**Cand2 Cullin-associated NEDD8-dissociated protein 2 in Rattus norvegicus**

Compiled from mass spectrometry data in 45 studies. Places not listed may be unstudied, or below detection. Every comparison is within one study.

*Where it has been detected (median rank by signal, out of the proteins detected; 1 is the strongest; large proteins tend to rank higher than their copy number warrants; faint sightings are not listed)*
plantaris muscle — rank 220 of 1100 (1 study)
left ventricle — rank 600 of 5400 (1 study)
primitive heart tube — rank 700 of 7100 (1 study)
heart primordium — rank 730 of 7200 (1 study)
left atrium — rank 740 of 5600 (1 study)
right atrium — rank 760 of 5700 (1 study)
heart ventricle — rank 480 of 2100 (1 study)
heart left ventricle — rank 650 of 3300 (4 studies, 260 to 990)
astrocytes — rank 690 of 3700 (1 study)
right ventricle — rank 640 of 3200 (2 studies, 600 to 680)
gastrocnemius muscle — rank 260 of 400 (1 study)
skeletal muscle — rank 780 of 2600 (2 studies, 690 to 870)
INS-1E cells — rank 1200 of 6300 (2 studies, 1000 to 1400)
muscle — rank 590 of 1400 (1 study)
heart — rank 880 of 3100 (12 studies, middle half 700 to 1100)
neurointermediate lobe of pituitary — rank 1400 of 7400 (2 studies, 1200 to 1600)
tibialis anterior muscle — rank 420 of 640 (1 study)
cardiomyocytes — rank 1000 of 3500 (4 studies, 790 to 2700)
INS-1 832/13 cells — rank 1000 of 3200 (1 study)
INS-1 cells — rank 1400 of 5000 (1 study)
spleen — rank 1200 of 2600 (1 study)
spermatocytes — rank 1900 of 4300 (1 study)
cardiomyocyte-neuron co-culture — rank 1400 of 2500 (1 study)
PC12 cells — rank 2000 of 3700 (2 studies, 1700 to 2400)
spinal cord — rank 2700 of 5700 (2 studies, 2000 to 3300)
Sertoli cells — rank 2400 of 4400 (1 study)
cerebellum molecular layer — rank 2700 of 5100 (1 study)
spermatids — rank 2500 of 4200 (1 study)
cerebellar white matter — rank 2900 of 4900 (1 study)
testis — rank 3300 of 5600 (1 study)
kidney — rank 5100 of 7600 (2 studies, 5000 to 5100)

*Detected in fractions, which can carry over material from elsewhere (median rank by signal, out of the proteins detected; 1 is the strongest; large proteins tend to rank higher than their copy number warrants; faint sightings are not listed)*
INS-1E cells, cytoplasm — rank 700 of 6800 (1 study)

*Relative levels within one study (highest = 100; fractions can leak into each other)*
skeletal muscle 100, heart 44, spleen 38, liver 9, down to kidney 6
skeletal muscle 100, testis 16, lung 11, kidney 8
fractions of INS-1E cells: cytoplasm 100, whole 32, membranes 2, nucleus 2

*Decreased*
angiotumoroids of primary rat breast tumor cells co-cultured with adipose-derived microvascular fragments in low-attachment culture vs spheroids of primary rat breast tumor cells grown in low-attachment culture | angiotumoroid (tumor cells plus microvascular fragments) vs tumor cell spheroid | 2.7× (n=4)

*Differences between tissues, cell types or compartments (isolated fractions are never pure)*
Rattus norvegicus | cardiac fibroblasts vs cardiomyocytes | 17× lower (n=3)
Rattus norvegicus INS-1E cells | cytoplasm vs total lysate | 2.4× higher (n=3)
Rattus norvegicus INS-1E cells | membrane fraction vs total lysate | 21× lower (n=3)
Rattus norvegicus INS-1E cells | nucleus vs total lysate | 19× lower (n=3)
heart tissue of rats | left atrium vs left ventricle | 1.5× lower (n=3)
Rattus norvegicus | skeletal muscle vs liver, both fresh frozen | quantified only in muscle frozen (n=4)
heart tissue of rats | right atrium vs right ventricle | 1.6× lower (n=3)
Rattus norvegicus | skeletal muscle vs heart | 2.6× higher (n=8, technical repeats)
Rattus norvegicus | leg muscle vs kidney | 13× higher (n=4)